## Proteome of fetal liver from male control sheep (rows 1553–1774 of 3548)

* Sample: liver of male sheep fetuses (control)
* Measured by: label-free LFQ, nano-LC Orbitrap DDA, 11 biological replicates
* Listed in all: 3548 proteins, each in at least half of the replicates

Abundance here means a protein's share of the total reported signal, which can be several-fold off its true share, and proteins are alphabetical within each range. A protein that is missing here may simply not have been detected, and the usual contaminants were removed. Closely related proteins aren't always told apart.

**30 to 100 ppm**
* ABCF1 ATP binding cassette subfamily F member 1 [W5PVA4] from Ovis aries
* ABLIM1 Actin binding LIM protein 1 [W5Q0K9] from Ovis aries
* ACAD8 Acyl-CoA dehydrogenase family member 8 [W5PW04] from Ovis aries
* ACAD9 Acyl-CoA dehydrogenase family member 9 [W5NXC0] from Ovis aries
* ACOT9 Acyl-coenzyme A thioesterase 9, mitochondrial [Q3SWX2] from Bos taurus
* ACP5 Tartrate-resistant acid phosphatase type 5 [G3M9U4] from Ovis aries
* ACSL4 Acyl-CoA synthetase long chain family member 4 [F7AYT5] from Equus caballus
* ACSM3 Acyl-CoA synthetase medium chain family member 3 [F1RPB1] from Sus scrofa
* ADSS2 Adenylosuccinate synthetase isozyme 2 [A4Z6H1] from Bos taurus
* AFDN Afadin, adherens junction formation factor [W5P4J3] from Ovis aries
* AFMID Kynurenine formamidase [W5P609] from Ovis aries
* AHNAK AHNAK nucleoprotein [F1MCK2] from Bos taurus
* AMPD2 AMP deaminase [E1BLG8] from Bos taurus
* ANP32E Uncharacterized protein [A0A287BKU9] from Sus scrofa
* ANXA4 Annexin A4 [P13214] from Bos taurus
* APOA2 Apolipoprotein A2 [W5PJ97] from Ovis aries
* ARG2 Arginase-2, mitochondrial [Q58DL1] from Bos taurus
* ARL6IP1 ADP ribosylation factor like GTPase 6 interacting protein 1 [A0JN37] from Bos taurus
* AS3MT Arsenite methyltransferase [W5NX03] from Ovis aries
* ASS1 Argininosuccinate synthase [P14568] from Bos taurus
* ATP2A2 Calcium-transporting ATPase [F1MPR3] from Bos taurus
* BCKDK Branched chain ketoacid dehydrogenase kinase [W5PFL7] from Ovis aries
* CCDC47 PAT complex subunit CCDC47 [Q3ZC50] from Bos taurus
* CDK5RAP3 CDK5 regulatory subunit associated protein 3 [W5PCA6] from Ovis aries
* CHD4 Uncharacterized protein [F1N3F6] from Bos taurus
* CHORDC1 Cysteine and histidine-rich domain-containing protein 1 [Q29RL2] from Bos taurus
* CKAP5 Cytoskeleton associated protein 5 [W5P272] from Ovis aries
* CNP 2,3-cyclic-nucleotide 3-phosphodiesterase [K4GWI0] from Ovis aries
* CNPY3 Canopy FGF signaling regulator 3 [W5P296] from Ovis aries
* CORO1B Coronin [H7BWW0] from Bos taurus
* CPS1 Uncharacterized protein [F6T5X9] from Equus caballus
* CRK V-crk sarcoma virus CT10 oncogene-like protein isoform a [A0A286ZTD8] from Sus scrofa
* CSDE1 Cold shock domain containing E1 [W5QFL4] from Ovis aries
* CTTN Cortactin [Q1RMR3] from Bos taurus
* CUL4A Cullin 4A [F1N3S4] from Bos taurus
* CYP2B6 Cytochrome P450 family 2 subfamily B member 6 [W5PBJ5] from Ovis aries
* CYP2D6 Cytochrome P450 2D6 [F1CGV1] from Ovis aries
* DBT Dihydrolipoamide acetyltransferase component of pyruvate dehydrogenase complex [F6YEC3] from Equus caballus
* DCXR L-xylulose reductase [Q1JP75] from Bos taurus
* DDAH2 Putative hydrolase DDAH2 [Q3SX44] from Bos taurus
* DDRGK1 DDRGK domain containing 1 [W5P1X0] from Ovis aries
* DHRS7 Dehydrogenase/reductase 7 [W5QJ03] from Ovis aries
* EDF1 Endothelial differentiation related factor 1 [W5NTV7] from Ovis aries
* EIF3G Eukaryotic translation initiation factor 3 subunit G [F6XXB5] from Equus caballus
* EIF4G2 Eukaryotic translation initiation factor 4 gamma 2 [Q95L46] from Bos taurus
* EPB41L5 Erythrocyte membrane protein band 4.1 like 5 [W5PTM7] from Ovis aries
* ERGIC1 Endoplasmic reticulum-golgi intermediate compartment 1 [Q0VC47] from Bos taurus
* FAF2 FAS-associated factor 2 [Q2HJD0] from Bos taurus
* FEN1 Flap endonuclease 1 [C8BKD0] from Ovis aries
* FGGY FGGY carbohydrate kinase domain containing [E1BNF8] from Bos taurus
* FUSIP1 FUS interacting protein (Serine/arginine-rich) 1 [Q3ZBU5] from Bos taurus
* GAMT Guanidinoacetate N-methyltransferase [A0A286ZU36] from Sus scrofa
* GGCT Uncharacterized protein [W5PE54] from Ovis aries
* GLB1 Beta-galactosidase [Q58D55] from Bos taurus
* GLOD4 Glyoxalase domain containing 4 [A7MBI6] from Bos taurus
* GNPDA1 Glucosamine-6-phosphate isomerase [W5NUG3] from Ovis aries
* GSTM1 Glutathione S-transferase Mu 1 [Q9N0V4] from Bos taurus
* GTF2I General transcription factor II-I [A7MB80] from Bos taurus
* H1-0 Histone H1.0 [Q0IIJ2] from Bos taurus
* HK1 Hexokinase 1 [W5P659] from Ovis aries
* INPP1 Uncharacterized protein [W5Q422] from Ovis aries
* IQGAP2 IQ motif containing GTPase activating protein 2 [F1MTR1] from Bos taurus
* ITPA Inosine triphosphate pyrophosphatase [Q2KIC5] from Bos taurus
* KPNA2 Importin subunit alpha [Q3SYV6] from Bos taurus
* LACC1 Uncharacterized protein [W5PCC0] from Ovis aries
* LGALS8 Galectin [Q2YDD7] from Bos taurus
* LIG1 DNA ligase [A4IFC8] from Bos taurus
* LMAN2 LMAN2 protein [A6QP36] from Bos taurus
* LOC101110434 Uncharacterized protein [W5PSE5] from Ovis aries
* LOC101112304 Uncharacterized protein [W5Q6B8] from Ovis aries
* LOC101122794 Glycylpeptide N-tetradecanoyltransferase [W5QFE1] from Ovis aries
* LOC101122926 Uncharacterized protein [W5PNX7] from Ovis aries
* LOC396685 Serpin domain-containing protein [A0A287AVA9] from Sus scrofa
* LOC443475 Uncharacterized protein [W5NPK5] from Ovis aries
* LZIC Leucine zipper and CTNNBIP1 domain containing [Q3SZ96] from Bos taurus
* MAT1A S-adenosylmethionine synthase isoform type-1 [Q2KJC6] from Bos taurus
* MAT2B Methionine adenosyltransferase 2 subunit beta [Q29RI9] from Bos taurus
* MCCC2 Methylcrotonoyl-CoA carboxylase 2 [E1BPP6] from Bos taurus
* MGC159500 MGC159500 protein [A5PK88] from Bos taurus
* MIX23 Protein MIX23 [A4FUI1] from Bos taurus
* MSH2 DNA mismatch repair protein Msh2 [Q3MHE4] from Bos taurus
* NCBP1 Nuclear cap binding protein subunit 1 [W5PNL4] from Ovis aries
* NDUFA11 Uncharacterized protein [W5PAR2] from Ovis aries
* NDUFAB1 Acyl carrier protein [F6SU91] from Equus caballus
* NDUFB5 NADH:ubiquinone oxidoreductase subunit B5 [W5QHN8] from Ovis aries
* NUDT2 Bis(5'-nucleosyl)-tetraphosphatase [asymmetrical] [Q29RJ1] from Bos taurus
* OPA1 OPA1, mitochondrial dynamin like GTPase [F1SFG7] from Sus scrofa
* OSTC Oligosaccharyltransferase complex subunit OSTC [Q2KID7] from Bos taurus
* PAFAH1B3 Platelet-activating factor acetylhydrolase IB subunit alpha1 [Q29460] from Bos taurus
* PCYT2 Ethanolamine-phosphate cytidylyltransferase [Q5EA75] from Bos taurus
* PDXK Pyridoxal kinase [P82197] from Ovis aries
* PFDN2 Prefoldin subunit 2 [A1A4P5] from Bos taurus
* PFDN5 Prefoldin subunit 5 [Q8HYI9] from Bos taurus
* PPA2 Pyrophosphatase (inorganic) 2 [W5PL66] from Ovis aries
* PPIF Peptidyl-prolyl cis-trans isomerase F, mitochondrial [P30404] from Bos taurus
* PPP2R5A Serine/threonine-protein phosphatase 2A 56 kDa regulatory subunit [A2VDZ0] from Bos taurus
* PRPF31 Pre-mRNA processing factor 31 [F6T5B7] from Equus caballus
* PURA DNA binding protein pur-alpha [Q9MYX6] from Ovis aries
* PYCRL Pyrroline-5-carboxylate reductase [W5Q5E7] from Ovis aries
* RAB7A Ras-related protein Rab-7a [Q3T0F5] from Bos taurus
* RAP1B Ras-related protein Rap-1b [P61223] from Bos taurus
* RBM4 RNA-binding protein 4 [Q3MHX3] from Bos taurus
* RBM8A RNA-binding protein 8A [Q3ZCE8] from Bos taurus
* RIOX1 Ribosomal oxygenase 1 [A5PK74] from Bos taurus
* RIPK1 Receptor interacting serine/threonine kinase 1 [W5NTX6] from Ovis aries
* RPA1 Replication protein A subunit [C5ISB1] from Ovis aries
* RPE Ribulose-phosphate 3-epimerase [A5D7P1] from Bos taurus
* RPRD1B Regulation of nuclear pre-mRNA domain containing 1B [F6SLS3] from Equus caballus
* RPS29 Small ribosomal subunit protein uS14 [P62276] from Bos taurus
* S100B Protein S100-B [P02638] from Bos taurus
* SBDS Ribosome maturation protein SBDS [Q3SWZ6] from Bos taurus
* SEPSECS O-phosphoseryl-tRNA(Sec) selenium transferase [E1BPY3] from Bos taurus
* SEPTIN8 Septin-8 [Q0VCP4] from Bos taurus
* SERPINF1 Serpin family F member 1 [B6UV62] from Ovis aries
* SERPING1 Serpin family G member 1 [W5PJZ1] from Ovis aries
* SGPL1 Sphingosine-1-phosphate lyase 1 [W5P8H9] from Ovis aries
* SLC2A2 Solute carrier family 2 member 2 [Q8WMN0] from Ovis aries
* SNRPA1 Small nuclear ribonucleoprotein polypeptide A [F1RWS8] from Sus scrofa
* SNRPC U1 small nuclear ribonucleoprotein C [Q32PA0] from Bos taurus
* SRPRB SRP receptor beta subunit [F1MLG1] from Bos taurus
* SSRP1 FACT complex subunit SSRP1 [A0A286ZSH4] from Sus scrofa
* STEAP3 STEAP3 metalloreductase [W5PS23] from Ovis aries
* STXBP2 Syntaxin binding protein 2 [Q2NL10] from Bos taurus
* SUGT1 Protein SGT1 homolog [Q2KIK0] from Bos taurus
* SUPT16H SPT16 homolog, facilitates chromatin remodeling subunit [E1BNP8] from Bos taurus
* TAF15 TATA-box binding protein associated factor 15 [F1S187] from Sus scrofa
* THNSL2 Threonine synthase like 2 [W5QHW3] from Ovis aries
* TIMM8A Mitochondrial import inner membrane translocase subunit Tim8 A [Q3ZBS8] from Bos taurus
* TIMM9 Translocase of inner mitochondrial membrane 9 [F1SSK4] from Sus scrofa
* TLN1 Talin 1 [W5PQK6] from Ovis aries
* TMEM14C Transmembrane protein 14C [Q3ZCI1] from Bos taurus
* TMOD3 Tropomodulin 3 [W5QIH2] from Ovis aries
* TOMM40 Translocase of outer mitochondrial membrane 40 [W5PI26] from Ovis aries
* TXN2 Thioredoxin, mitochondrial [Q95108] from Bos taurus
* TYMS Thymidylate synthetase [Q307G5] from Ovis aries
* UBAP2L UBAP2L protein [A6QLT5] from Bos taurus
* UBE2K Ubiquitin-conjugating enzyme E2 K [P61085] from Bos taurus
* UBFD1 Ubiquitin family domain containing 1 [A6QQL4] from Bos taurus
* UFM1 Ubiquitin-fold modifier 1 [Q2KJG2] from Bos taurus
* VIL1 Villin 1 [W5QE76] from Ovis aries
* VPS4B Vacuolar protein sorting-associated protein 4B [Q0VD48] from Bos taurus
* W5PAN5 Uncharacterized protein from Ovis aries
* ZNF662 Zinc finger protein 662 [F6R081] from Equus caballus

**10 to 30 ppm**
* ACAD9 Uncharacterized protein [A5D974] from Bos taurus
* ACADM Medium-chain specific acyl-CoA dehydrogenase, mitochondrial [P41367] from Sus scrofa
* ADI1 Acireductone dioxygenase [Q3ZBL1] from Bos taurus
* ANK1 Ankyrin 1 [A0A287AUC3] from Sus scrofa
* ANKFY1 Ankyrin repeat and FYVE domain containing 1 [W5QC46] from Ovis aries
* ARFGEF1 Brefeldin A-inhibited guanine nucleotide-exchange protein 1 [O46382] from Bos taurus
* B6A7R0 Tubulin alpha chain from Sus scrofa
* BAG6 Large proline-rich protein BAG6 [A5D9M6] from Sus scrofa
* BOLA2B BolA-like protein 2 [G1DFX7] from Capra hircus
* CAPZA2 F-actin-capping protein subunit alpha-2 [Q5E997] from Bos taurus
* DAP Death-associated protein 1 [Q5EAE6] from Bos taurus
* DNAJC6 DnaJ-like protein subfamily C member 6 [B9TSW2] from Sus scrofa
* DYNC1LI1 Dynein cytoplasmic 1 light intermediate chain 1 [Q2KII9] from Bos taurus
* EMILIN1 Elastin microfibril interfacer 1 [W5QCQ3] from Ovis aries
* ESAM Endothelial cell adhesion molecule [Q2KJA9] from Bos taurus
* ETNPPL Ethanolamine-phosphate phospho-lyase [W5PCA1] from Ovis aries
* F13A1 Coagulation factor XIII A chain [W5QAR2] from Ovis aries
* GBF1 Golgi brefeldin A resistant guanine nucleotide exchange factor 1 [W5Q8R3] from Ovis aries
* GDI1 Rab GDP dissociation inhibitor alpha [P21856] from Bos taurus
* GORASP2 Golgi reassembly stacking protein 2 [F1S1U5] from Sus scrofa
* GUK1 Guanylate kinase [P46195] from Bos taurus
* HIKESHI Protein Hikeshi [Q56JY0] from Bos taurus
* HSPA13 Heat shock 70 kDa protein 13 [Q2TBX4] from Bos taurus
* HSPA4 Heat shock protein family A (Hsp70) member 4 [A0A287B6J6] from Sus scrofa
* HSPH1 Heat shock protein family H (Hsp110) member 1 [F6Z9A2] from Equus caballus
* INTS3 Integrator complex subunit 3 [E1BN70] from Bos taurus
* KHDRBS1 KH RNA binding domain containing, signal transduction associated 1 [Q29RQ2] from Bos taurus
* KIF1B Kinesin family member 1B [F6Z029] from Equus caballus
* KNG1 Kininogen 1 [W5QH46] from Ovis aries
* LNPEP Uncharacterized protein [F1RNT9] from Sus scrofa
* LOC100300896 Sulfotransferase [E1BJ78] from Bos taurus
* LOC101106720 Uncharacterized protein [W5PZU9] from Ovis aries
* LOC790811 LOC790811 protein [B0JYQ3] from Bos taurus
* LSM3 U6 snRNA-associated Sm-like protein LSm3 [Q32PE9] from Bos taurus
* LSM4 U6 snRNA-associated Sm-like protein LSm4 [Q3ZBK6] from Bos taurus
* MAG Myelin associated glycoprotein [F1RM75] from Sus scrofa
* MAPRE2 Microtubule associated protein RP/EB family member 2 [W5P6Z6] from Ovis aries
* MAT2A S-adenosylmethionine synthase [D0G777] from Sus scrofa
* MECR Mitochondrial trans-2-enoyl-CoA reductase [W5NWE0] from Ovis aries
* MPI Mannose-6-phosphate isomerase [W5NY53] from Ovis aries
* MTSS1 MTSS1, I-BAR domain containing [E1BP52] from Bos taurus
* MTX2 Metaxin 2 [A6QLL2] from Bos taurus
* MYO18A Myosin XVIIIA [W5P7P6] from Ovis aries
* NCAPG Non-SMC condensin I complex subunit G [W5P1J4] from Ovis aries
* NDRG1 Protein NDRG1 [Q3SYX0] from Bos taurus
* NOL6 Nucleolar protein 6 [A5PJU0] from Bos taurus
* NSF Uncharacterized protein [F1MZU2] from Bos taurus
* PAPSS1 3-phosphoadenosine 5-phosphosulfate synthase 1 [W5PG10] from Ovis aries
* PDCD6 Uncharacterized protein [F6UJN2] from Equus caballus
* PDLIM3 PDZ and LIM domain 3 [W5PDJ3] from Ovis aries
* PDS5A PDS5 cohesin associated factor A [W5PRM6] from Ovis aries
* PIN1 Peptidyl-prolyl cis-trans isomerase NIMA-interacting 1 [Q5BIN5] from Bos taurus
* PKP2 Plakophilin 2 [W5QDE8] from Ovis aries
* PLBD1 Phospholipase B-like [W5QHX9] from Ovis aries
* POLDIP3 DNA polymerase delta interacting protein 3 [A7YW33] from Bos taurus
* RCC2 Uncharacterized protein [A0A287BJ22] from Sus scrofa
* RUVBL2 RuvB-like 2 [Q2TBU9] from Bos taurus
* SARDH Sarcosine dehydrogenase [W5NYB1] from Ovis aries
* SCLY Selenocysteine lyase [A2VDS1] from Bos taurus
* SF1 Splicing factor 1 [A0A287BC34] from Sus scrofa
* SKIV2L2 Ski2 like RNA helicase 2 [A6H714] from Bos taurus
* SLC25A12 SLC25A12 protein [A6QNM9] from Bos taurus
* SLC35A3 UDP-N-acetylglucosamine transporter [Q6YC49] from Bos taurus
* SNW1 SNW domain-containing protein 1 [Q1JQE0] from Bos taurus
* SRRT Serrate RNA effector molecule homolog [A4IFB1] from Bos taurus
* TFAM Transcription factor A, mitochondrial [A0A0N9FHX0] from Capra hircus
* TM6SF2 Transmembrane 6 superfamily member 2 [A0A287ACW9] from Sus scrofa
* TPM1 Tropomyosin alpha-1 chain [A0A287B5N7] from Sus scrofa
* TSN Translin [Q08DM8] from Bos taurus
* TSTA3 Tissue specific transplantation antigen P35B [Q2KIT8] from Bos taurus
* TUBB2B Tubulin beta-2B chain [Q6B856] from Bos taurus
* TXNDC12 Thioredoxin domain-containing protein 12 [Q5E936] from Bos taurus
* TXNRD2 Thioredoxin reductase 2 [W5Q902] from Ovis aries
* UBA6 Ubiquitin like modifier activating enzyme 6 [W5PBH2] from Ovis aries
* UMPS Uridine monophosphate synthetase [W5QG62] from Ovis aries
* VAPA Vesicle-associated membrane protein-associated protein A [Q0VCY1] from Bos taurus
* W5PD03 Uncharacterized protein from Ovis aries
* YWHAH 14-3-3 protein eta [P68509] from Bos taurus
* ZNF326 DBIRD complex subunit ZNF326 [F1MJM0] from Bos taurus